Pseudomonas aeruginosa Isocitrate dehydrogenase (idh)

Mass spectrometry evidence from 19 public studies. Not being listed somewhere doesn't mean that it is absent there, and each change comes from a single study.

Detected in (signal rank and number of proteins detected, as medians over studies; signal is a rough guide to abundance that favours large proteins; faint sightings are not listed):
cultured cells (Pseudomonas aeruginosa with Pseudomonas phage WCHPA-P1) — no. 33 of 3400 (1 study)
cultured cells (Pseudomonas aeruginosa with Pseudomonas phage phiKZ) — no. 76 of 3000 (2 studies, 67 to 84)
intracellular in epithelial cells (Pseudomonas aeruginosa with Homo sapiens) — no. 120 of 4200 (1 study)
cultured cells — no. 140 of 2700 (14 studies, middle half 78 to 250)

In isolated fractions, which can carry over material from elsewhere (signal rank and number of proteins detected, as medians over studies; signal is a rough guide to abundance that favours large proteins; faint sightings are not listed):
cultured cells, cell surface — no. 11 of 930 (1 study)
cultured cells, soluble fraction — no. 120 of 2200 (1 study)
cultured cells, polyphosphate granule-enriched pellet — no. 90 of 720 (1 study)
cultured cells, extracellular vesicles — no. 260 of 1800 (1 study)

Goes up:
nutrient-replete growth vs 48 h nitrogen starvation [Pseudomonas aeruginosa UCBPP-PA14 cells in MOPS minimal medium]: 9.7× (n=4)

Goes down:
carbenicillin (4 h) vs untreated 4 h control [Pseudomonas aeruginosa clinical isolate LESB58 grown in cation-adjusted Mueller-Hinton broth]: 1.7× (n=4)